Title: Cricetulus griseus Talin-2 (I79_005377)

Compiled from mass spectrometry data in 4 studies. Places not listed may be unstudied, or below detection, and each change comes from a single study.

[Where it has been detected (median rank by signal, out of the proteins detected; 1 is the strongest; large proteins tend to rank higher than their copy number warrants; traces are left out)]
- CHO-K1GS cells  rank 1200 of 4700 (1 study)
- CHO-K1 cells  rank 2000 of 4400 (3 studies, 990 to 2600)

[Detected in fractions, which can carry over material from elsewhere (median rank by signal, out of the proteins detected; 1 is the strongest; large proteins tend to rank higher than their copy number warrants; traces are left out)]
- CHO cells, subcellular fractions pooled  rank 1300 of 4600 (1 study)